## CDK5 (Cyclin-dependent kinase 5), Bos taurus

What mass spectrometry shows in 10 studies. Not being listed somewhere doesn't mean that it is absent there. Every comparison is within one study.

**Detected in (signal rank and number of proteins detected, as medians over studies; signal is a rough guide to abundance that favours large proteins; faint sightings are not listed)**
oocytes; no. 110 of 700 (2 studies, 98 to 120)
8-12 cell embryo; no. 180 of 1600 (1 study)
4-6 cell embryo; no. 200 of 1600 (1 study)
embryo; no. 240 of 1700 (1 study)
blastocyst; no. 770 of 2200 (2 studies, 650 to 880)
cerebral cortex; no. 740 of 1200 (1 study)
kidney; no. 2400 of 5200 (1 study)
anterior pituitary; no. 2400 of 3800 (1 study)
arcuate nucleus; no. 2600 of 4300 (1 study)

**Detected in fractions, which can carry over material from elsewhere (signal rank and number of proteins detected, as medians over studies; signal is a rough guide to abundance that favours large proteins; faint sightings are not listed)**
uterine fluid, extracellular vesicles; no. 380 of 2100 (1 study)

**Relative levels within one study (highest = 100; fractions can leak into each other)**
8-12 cell embryo 100, 4-6 cell embryo 90, blastocyst 28